Title: Mus musculus Manf – Mesencephalic astrocyte-derived neurotrophic factor (entries 1 to 232 of 465)

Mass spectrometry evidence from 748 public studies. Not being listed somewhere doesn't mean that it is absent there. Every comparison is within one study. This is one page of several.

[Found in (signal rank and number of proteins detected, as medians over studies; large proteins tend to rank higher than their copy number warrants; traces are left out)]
  MIN6 cells — #96 of 5600 (2 studies, 90 to 100)
  hepatoma cells — #150 of 8600 (1 study)
  pancreatic islets — #120 of 5500 (7 studies, 48 to 590)
  lung fibroblasts — #140 of 7100 (1 study)
  prostate — #94 of 3100 (2 studies, 46 to 140)
  pancreatic beta cells — #100 of 2700 (2 studies, 51 to 150)
  round spermatids — #180 of 6100 (2 studies, 170 to 180)
  seminal vesicle — #75 of 560 (1 study)
  pancreas — #220 of 4800 (4 studies, 180 to 300)
  testis — #240 of 5200 (9 studies, middle half 180 to 300)
  lacrimal gland — #140 of 1500 (1 study)
  splenic red pulp macrophages — #310 of 6400 (1 study)
  Paneth cells (Mus musculus with Salmonella enterica) — #270 of 4600 (1 study)
  GT1-7 cells — #250 of 3700 (1 study)
  Renca cells — #130 of 920 (1 study)
  mast cells — #350 of 6600 (1 study)
  Paneth cells — #290 of 4600 (1 study)
  mini-oocytes — #340 of 6000 (1 study)
  pericytes — #330 of 5000 (1 study)
  small cell lung cancer cells — #360 of 5700 (1 study)
  calvarial osteoblasts — #340 of 4800 (1 study)
  pancreatic cancer cells — #450 of 7100 (1 study)
  macrophages — #390 of 5500 (2 studies, 330 to 460)
  sperm — #350 of 4200 (3 studies, 220 to 480)
  renal proximal tubule cells — #250 of 2000 (1 study)
  intestine — #440 of 6000 (4 studies, 390 to 1300)
  cultured microglia — #470 of 7000 (1 study)
  peritoneal macrophages — #480 of 6800 (1 study)
  liver-recruited macrophages — #420 of 4600 (1 study)
  intestinal epithelial cells — #530 of 7300 (1 study)
  γδT17 cells — #490 of 6100 (1 study)
  sublingual gland — #400 of 3900 (1 study)
  hepatocytes — #400 of 3900 (5 studies, 90 to 1600)
  lung adenocarcinoma cells — #480 of 5500 (1 study)
  Hoxb8-derived macrophages — #480 of 5100 (2 studies, 200 to 750)
  Hoxb8 progenitor cells — #480 of 4800 (1 study)
  preosteoclasts — #520 of 5600 (1 study)
  MutuDC cells — #570 of 6400 (1 study)
  cancer-associated fibroblasts — #550 of 5500 (1 study)
  tenocytes — #590 of 6200 (1 study)
  skin fibroblasts — #550 of 5400 (1 study)
  colon epithelial cells — #540 of 4700 (5 studies, 200 to 1200)
  blood progenitor cells — #750 of 8300 (1 study)
  submandibular gland — #520 of 3900 (1 study)
  neural stem cells — #530 of 4000 (3 studies, 480 to 1200)
  neuroblastoma tumor — #750 of 8200 (2 studies, 590 to 920)
  kidney medullary cells — #540 of 4200 (1 study)
  peritoneal exudate cells — #580 of 4700 (1 study)
  BV-2 cells — #660 of 6000 (5 studies, 400 to 890)
  hematopoietic progenitor cells — #700 of 6600 (1 study)
  Neuro-2a cells — #630 of 5200 (4 studies, 400 to 880)
  primary hepatocytes — #610 of 4900 (2 studies, 150 to 1100)
  Purkinje cells — #470 of 2600 (1 study)
  colon epithelium (Mus musculus with Citrobacter rodentium) — #730 of 6300 (1 study)
  J774A.1 cells — #710 of 5900 (1 study)
  gonadal white adipocytes — #820 of 7600 (1 study)
  primary myoblasts — #670 of 5000 (2 studies, 540 to 790)
  pulmonary artery smooth muscle cells — #450 of 2200 (1 study)
  proximal colon — #730 of 5900 (1 study)
  brain endothelial cells — #620 of 4300 (5 studies, 600 to 1800)
  bEnd.3 cells — #710 of 5300 (2 studies, 660 to 750)
  pancreatic epithelial cells — #720 of 5400 (1 study)
  ileum — #390 of 1600 (3 studies, 380 to 700)
  posterior presomitic mesoderm — #850 of 7400 (1 study)
  cytotoxic T cells — #800 of 6600 (5 studies, 520 to 930)
  ovary — #830 of 6900 (2 studies, 730 to 930)
  NCU10K cells — #600 of 3600 (1 study)
  back skin dermis — #430 of 1900 (1 study)
  cardiac outflow tract — #800 of 6200 (1 study)
  fibroblasts — #810 of 6400 (2 studies, 770 to 840)
  jejunum — #680 of 4500 (4 studies, 290 to 950)
  visceral adipose tissue — #840 of 6300 (2 studies, 570 to 1100)
  embryonic fibroblasts — #740 of 4800 (26 studies, middle half 520 to 980)
  Hoxb8-FL cells — #540 of 2600 (1 study)
  C2C12 myotubes — #660 of 3800 (3 studies, 550 to 1700)
  distal colon — #820 of 6000 (1 study)
  activated splenocytes — #770 of 5000 (1 study)
  stomach — #950 of 7700 (3 studies, 530 to 1300)
  spermatocytes — #920 of 7000 (1 study)
  bone marrow neutrophils — #700 of 4000 (3 studies, 650 to 2100)
  alveolar macrophages — #700 of 4000 (1 study)
  BMA3.1A7 cells — #820 of 5500 (1 study)
  embryonic cerebral cortex — #880 of 6200 (2 studies, 560 to 1200)
  colon — #650 of 3300 (12 studies, middle half 580 to 720)
  immortalized macrophages — #800 of 4900 (1 study)
  Hepa 1-6 cells — #890 of 6100 (2 studies, 500 to 1300)
  spleen — #920 of 6300 (12 studies, middle half 770 to 1100)
  microglia — #900 of 6000 (9 studies, middle half 680 to 1200)
  peritoneal mast cells — #800 of 4700 (1 study)
  Y1 cells — #680 of 3400 (1 study)
  anterior presomitic mesoderm — #1000 of 7500 (1 study)
  somites — #1000 of 7500 (1 study)
  spinal cord neural stem cells — #870 of 5400 (1 study)
  LM3 cells — #900 of 5800 (1 study)
  blood basophils — #720 of 3700 (1 study)
  monocytic MDSCs — #520 of 1900 (1 study)
  RAW264.7 cells — #840 of 4900 (5 studies, 250 to 1000)
  cortical GFP-negative cells — #760 of 3900 (2 studies, 560 to 970)
  bone marrow-derived macrophages (Mus musculus with Mycobacterium avium) — #560 of 2100 (1 study)
  retinal progenitor cells — #840 of 4700 (1 study)
  NIH-3T3 cells — #800 of 4300 (9 studies, middle half 660 to 1100)
  colonic mucus — #480 of 1500 (1 study)
  LSK hematopoietic stem and progenitor cells — #480 of 1500 (1 study)
  bone marrow — #830 of 4400 (4 studies, 580 to 1100)
  spinal cord macrophages — #1100 of 8400 (1 study)
  CD8+ T cells — #1000 of 6500 (14 studies, middle half 660 to 1700)
  Ba/F3 cells — #880 of 4900 (3 studies, 730 to 1600)
  cortical neurons (Mus musculus with West Nile virus) — #880 of 4800 (1 study)
  immortalized bone marrow-derived macrophages — #840 of 4400 (5 studies, 260 to 1400)
  liver — #870 of 4600 (92 studies, middle half 630 to 1100)
  alveolar type 2 cells — #780 of 3700 (1 study)
  cortical cultures — #660 of 2700 (2 studies, 450 to 880)
  osteoclasts — #760 of 3400 (1 study)
  full-grown oocytes — #740 of 3200 (2 studies, 720 to 760)
  small intestine — #1000 of 6000 (2 studies, 440 to 1600)
  granulosa cells — #740 of 3200 (1 study)
  RAW264.7 cells (Mus musculus with Streptococcus suis) — #700 of 2800 (1 study)
  intestinal crypts — #860 of 4100 (1 study)
  small intestine epithelium — #880 of 4200 (2 studies, 720 to 1000)
  head — #1000 of 5800 (1 study)
  left atrium — #980 of 5300 (2 studies, 780 to 1200)
  bone marrow monocytes — #860 of 4100 (1 study)
  MPC3 cells — #680 of 2500 (1 study)
  bone marrow-derived dendritic cells — #740 of 2900 (2 studies, 670 to 810)
  cecum — #900 of 4200 (1 study)
  right atrium — #1000 of 5500 (2 studies, 900 to 1200)
  skeletal muscle fibers — #610 of 1800 (1 study)
  cortical cultures (Mus musculus with Human alphaherpesvirus 1) — #910 of 4100 (1 study)
  activated B cells — #1300 of 7800 (2 studies, 1100 to 1500)
  neocortex — #1000 of 5100 (1 study)
  bone marrow-derived macrophages — #860 of 3600 (13 studies, middle half 550 to 880)
  pluripotent stem cells — #1200 of 7000 (1 study)
  forebrain excitatory neurons — #990 of 4700 (1 study)
  3T3-L1 adipocytes — #790 of 3000 (1 study)
  Hoxb8-derived neutrophils — #920 of 3900 (1 study)
  Pfa1 embryonic fibroblasts — #640 of 1900 (1 study)
  Th2 cells — #1200 of 7200 (2 studies, 630 to 1900)
  mammary tumor cells — #770 of 2800 (2 studies, 740 to 810)
  tendon — #810 of 3000 (2 studies, 800 to 820)
  CT26 cells — #680 of 2100 (1 study)
  IMG microglial cells — #1300 of 7700 (2 studies, 1200 to 1500)
  spleen B cells — #1200 of 5900 (2 studies, 1100 to 1200)
  metaphase II oocytes — #610 of 1600 (1 study)
  B16 cells — #1100 of 5600 (1 study)
  cerebrospinal fluid — #660 of 1900 (4 studies, 520 to 670)
  blood myeloid cells — #1200 of 6000 (1 study)
  1-cell embryo — #690 of 2000 (2 studies, 600 to 770)
  bone marrow-derived dendritic cells (Mus musculus with Murine coronavirus) — #780 of 2600 (1 study)
  femur — #940 of 3700 (2 studies, 590 to 1300)
  ear dermis — #690 of 2000 (1 study)
  lung neutrophils — #980 of 4000 (2 studies, 670 to 1300)
  subcutaneous adipose tissue — #1200 of 6200 (2 studies, 1000 to 1400)
  AML12 cells — #1000 of 4100 (3 studies, 360 to 1200)
  cardiac endothelial cells — #730 of 2100 (1 study)
  LLC cells — #1200 of 5500 (1 study)
  reprogrammed hepatocytes — #980 of 3800 (1 study)
  2-cell embryo — #680 of 1800 (2 studies, 560 to 810)
  KP-1 cells — #960 of 3600 (1 study)
  thoracic aorta — #1400 of 7900 (1 study)
  CD4+ T cells — #1300 of 6100 (9 studies, middle half 960 to 2000)
  superior mesenteric artery — #800 of 2400 (1 study)
  leukemia stem cells — #1300 of 6100 (2 studies, 1000 to 1500)
  epididymal white adipose tissue — #1100 of 4800 (5 studies, 620 to 1300)
  CGR8 cells — #1300 of 6000 (1 study)
  natural killer cells — #1100 of 4600 (1 study)
  lens — #900 of 3100 (2 studies, 750 to 1100)
  gastruloids — #1200 of 5000 (1 study)
  lymph node T cells — #1400 of 7000 (1 study)
  diaphragm — #1300 of 6100 (1 study)
  ileum (Mus musculus with Schistosoma mansoni) — #540 of 1100 (1 study)
  intestinal dendritic cells — #400 of 580 (1 study)
  TtT/GF cells — #740 of 2000 (1 study)
  kidney glomerulus — #1600 of 8800 (1 study)
  glomerulus — #1200 of 5100 (4 studies, 870 to 2700)
  forearm bone — #1400 of 6400 (1 study)
  mIMCD-3 cells — #1200 of 5100 (2 studies, 1100 to 1300)
  lung — #1200 of 5000 (21 studies, middle half 1100 to 1400)
  forebrain — #1500 of 7600 (1 study)
  liver sinusoidal endothelial cells — #1400 of 6500 (1 study)
  embryonic stem cells — #1200 of 4900 (26 studies, middle half 840 to 1600)
  E0771 cells — #1400 of 6000 (1 study)
  intestinal organoids — #1200 of 4600 (3 studies, 800 to 1200)
  AML cells — #1300 of 5600 (1 study)
  T cells — #1400 of 6100 (3 studies, 440 to 1500)
  iKras PDAC cells — #1300 of 5100 (1 study)
  inhibitory forebrain neurons — #1100 of 3800 (1 study)
  tail tendon — #880 of 2300 (1 study)
  pelvis — #1400 of 6100 (1 study)
  lung tumor — #1300 of 5000 (2 studies, 1200 to 1400)
  large intestine — #1600 of 7300 (1 study)
  aorta — #1100 of 3600 (5 studies, 590 to 2100)
  CLU177 cells — #1200 of 4100 (1 study)
  gastrocnemius muscle — #1300 of 4700 (2 studies, 740 to 1800)
  cultured hippocampal neurons — #1200 of 4400 (1 study)
  suprachiasmatic nucleus — #720 of 1500 (1 study)
  C2C12 cells — #1500 of 6100 (2 studies, 780 to 2100)
  muscle satellite cells — #970 of 2700 (1 study)
  reticulocytes — #850 of 2000 (1 study)
  preCFU-E bone marrow progenitors — #1300 of 4400 (1 study)
  quadriceps muscle — #1100 of 3100 (3 studies, 660 to 1400)
  abscess interface (Mus musculus with Staphylococcus aureus) — #900 of 2200 (1 study)
  bone marrow pro/pre-B cells — #1200 of 4200 (1 study)
  C2C12 myoblasts — #800 of 1700 (1 study)
  T-cell blasts — #1300 of 4100 (1 study)
  oocytes and preimplantation embryos — #1000 of 2600 (1 study)
  morula — #1100 of 3300 (3 studies, 920 to 3000)
  saliva — #1000 of 2700 (1 study)
  oocytes — #1000 of 2800 (6 studies, 370 to 3900)
  KPK cells — #1200 of 3700 (1 study)
  4-cell embryo — #900 of 2000 (3 studies, 700 to 1800)
  B cells — #1500 of 6000 (3 studies, 1300 to 2800)
  EpH4 cells — #840 of 1800 (1 study)
  cortical neurons — #1400 of 5200 (8 studies, middle half 1100 to 1500)
  neural progenitor cells — #980 of 2400 (3 studies, 600 to 2400)
  back skin — #1200 of 3600 (1 study)
  skin — #1100 of 2700 (3 studies, 840 to 1400)
  spleen T cells — #1200 of 3300 (1 study)
  preMegE bone marrow progenitors — #1300 of 4200 (1 study)
  rectus femoris muscle — #1100 of 2700 (1 study)
  right ventricle — #1500 of 4900 (3 studies, 920 to 1800)
  frontal cortex — #1500 of 5400 (2 studies, 1400 to 1700)
  thymus — #1900 of 7800 (3 studies, 1800 to 1900)
  N9 microglia — #1700 of 6300 (1 study)
  cecal submucosal edema — #960 of 2100 (1 study)
  cortico-hippocampal neurons — #1300 of 3800 (1 study)
  kidney tubules — #1700 of 6100 (2 studies, 1500 to 1800)
  spermatogonia — #1700 of 5900 (2 studies, 1500 to 1800)
  retina — #1400 of 4500 (9 studies, middle half 1200 to 2000)
  colon (Mus musculus with Citrobacter rodentium) — #1500 of 4700 (1 study)
  blastocyst — #1400 of 4200 (3 studies, 1100 to 2600)
  marginal zone B cells — #1500 of 4900 (1 study)
  splenic marginal zone B cells — #1500 of 4900 (1 study)